EIF(ISO)4G1 – Eukaryotic translation initiation factor isoform 4G-1, Arabidopsis thaliana

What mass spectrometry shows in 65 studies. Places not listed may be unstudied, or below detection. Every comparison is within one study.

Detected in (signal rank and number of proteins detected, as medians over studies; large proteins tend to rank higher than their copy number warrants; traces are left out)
- leaf epidermis | no. 270 of 3700 (1 study)
- leaf epidermis (Arabidopsis thaliana with Fusarium graminearum) | no. 320 of 3600 (1 study)
- cell suspension culture | no. 630 of 4800 (1 study)
- whole plant | no. 780 of 4600 (5 studies, 460 to 1000)
- seedling | no. 760 of 3800 (19 studies, middle half 610 to 980)
- root | no. 970 of 5700 (6 studies, 860 to 1800)
- seed | no. 1000 of 4600 (2 studies, 700 to 1300)
- mature pollen | no. 940 of 3700 (1 study)
- leaf | no. 800 of 2600 (13 studies, middle half 630 to 950)
- rosette | no. 910 of 3100 (4 studies, 300 to 1400)
- seedling (Arabidopsis thaliana with Actinacidiphila cocklensis) | no. 820 of 2400 (1 study)
- dry seed | no. 930 of 2800 (1 study)
- cultured cells | no. 1000 of 3500 (3 studies, 620 to 1400)
- seedling (Arabidopsis thaliana with Actinacidiphila bryophytorum) | no. 930 of 2400 (1 study)
- embryo | no. 900 of 1900 (1 study)
- shoot | no. 1400 of 4400 (5 studies, 700 to 1800)

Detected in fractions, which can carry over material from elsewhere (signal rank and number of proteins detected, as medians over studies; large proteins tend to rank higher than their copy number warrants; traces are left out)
- leaf, ammonium sulfate fraction | no. 370 of 1300 (1 study)
- cell suspension culture, soluble fraction | no. 1000 of 6000 (1 study)
- cultured cells, clathrin-coated vesicles | no. 930 of 3400 (1 study)
- chloroplasts | no. 1000 of 3700 (1 study)
- seed, monosomes | no. 1800 of 6300 (1 study)

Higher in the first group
- Arabidopsis thaliana suspension cell cultures; phosphate vs phosphite: 1.5× (n=4)
- seeds of Arabidopsis thaliana accession Cvi-0 vs seeds of Arabidopsis thaliana accession Col-0; Cvi-0 vs Col-0, imbibed seeds, polysomal fraction: 1.9× (n=3)

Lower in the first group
- seeds of Arabidopsis thaliana Col-0; 72 h vs 48 h after imbibition: 1.5× (n=3)
- Arabidopsis thaliana Col-0 plants; carbon starvation vs control with carbon: 1.9× (n=4)
- Arabidopsis thaliana plants; carbon starvation vs control with carbon, in atg7 knockout: 1.6× (n=4)
- Arabidopsis thaliana plants; carbon starvation vs control with carbon, in atg8 nine-gene mutant: 1.9× (n=4)

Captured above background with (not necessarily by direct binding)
- streptavidin-enriched biotinylated proteins from aerial parts of estradiol-induced transgenic Arabidopsis thaliana plants; MKK1-TurboID pull-down vs TurboID alone: 4.3× (n=3)
- streptavidin-enriched biotinylated proteins from aerial parts of estradiol-induced transgenic Arabidopsis thaliana plants; MKK2-TurboID pull-down vs TurboID alone: 2.7× (n=3)
- transgenic Arabidopsis thaliana seedlings expressing TurboID fusions, grown 16 days on 14N or 15N medium; BIN2-YFP-TurboID vs YFP-YFP-TurboID proximity labeling: 3.8× (n=2)
- anti-GFP pull-downs from Arabidopsis thaliana seedlings; GFP-AGO1 pull-down vs Col-0 (no GFP) control pull-down, both after 1 h at 37°C: 8.5× (n=4)
- m7GTP cap pull-downs from whole wild-type Col-0 Arabidopsis thaliana plants vs blank agarose bead pull-downs from whole wild-type Col-0 Arabidopsis thaliana plants; m7GTP cap pull-down vs blank agarose bead control, TuMV-infected: 17× (n=2)
- m7GTP cap pull-downs from whole eif4e1 knockout Arabidopsis thaliana plants vs blank agarose bead pull-downs from whole eif4e1 knockout Arabidopsis thaliana plants; m7GTP cap pull-down vs blank agarose bead control, mock-inoculated: quantified only in KO mock cap (n=2)